Title: Bos taurus PUF60 (Poly(U)-binding-splicing factor PUF60) [Q2HJG2]

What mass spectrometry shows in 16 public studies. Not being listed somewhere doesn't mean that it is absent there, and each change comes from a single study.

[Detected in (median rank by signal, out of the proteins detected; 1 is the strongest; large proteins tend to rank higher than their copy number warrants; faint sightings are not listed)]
  arcuate nucleus | no. 800 of 4300 (1 study)
  MDBK cells | no. 690 of 3100 (1 study)
  MDBK cells (Bos taurus with Caprine alphaherpesvirus 1) | no. 690 of 3100 (1 study)
  blastocyst | no. 590 of 2200 (2 studies, 480 to 700)
  testis | no. 940 of 4400 (1 study)
  endometrial epithelial cells | no. 700 of 1700 (1 study)
  cumulus cells | no. 790 of 2100 (1 study)
  peripheral blood lymphocytes | no. 810 of 1900 (1 study)
  submandibular gland | no. 1100 of 3100 (1 study)
  anterior pituitary | no. 1200 of 3800 (1 study)
  rumen epithelium | no. 1100 of 3000 (1 study)
  myoblasts | no. 1600 of 4800 (1 study)
  granulosa cells | no. 1500 of 4100 (1 study)
  kidney | no. 2800 of 5200 (1 study)

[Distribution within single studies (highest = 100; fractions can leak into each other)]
  endometrium decellularized extracellular matrix 100, oviduct decellularized extracellular matrix 61, ovarian medulla decellularized extracellular matrix 44

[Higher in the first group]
  blastocyst vs 8-12 cell stage — pools of 4 in vivo-developed embryos from Holstein donor cows — quantified only in blastocyst (n=4)

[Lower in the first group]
  conventional differentiation medium vs undifferentiated myoblasts in myoblast medium — primary bovine myoblast lines derived from skeletal muscle and expanded in culture — 1.5× (n=2)

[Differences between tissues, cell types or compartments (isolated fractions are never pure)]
  endometrium vs oviduct — Bos taurus decellularized extracellular matrix — 1.6× higher (n=10)